Title: Zymomonas mobilis D-isomer specific 2-hydroxyacid dehydrogenase NAD-binding protein (ZMO1883)

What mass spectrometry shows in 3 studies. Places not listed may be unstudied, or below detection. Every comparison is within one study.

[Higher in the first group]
* cellobiose-adapted growth vs glucose growth, in cell pellets of Zymomonas mobilis ZM4 expressing Caulobacter crescentus glycosyl hydrolase GH3: 1.6x (n=3)
* minimal vs rich medium, anaerobic, growth phase, in Zymomonas mobilis ZM4 cells grown in minimal medium with glucose vs Zymomonas mobilis ZM4 cells grown in rich medium with glucose: 1.5x (n=3)
* 25% hydrolysate vs minimal medium, in Zymomonas mobilis ZM4 cultures grown anaerobically: 1.7x (n=3)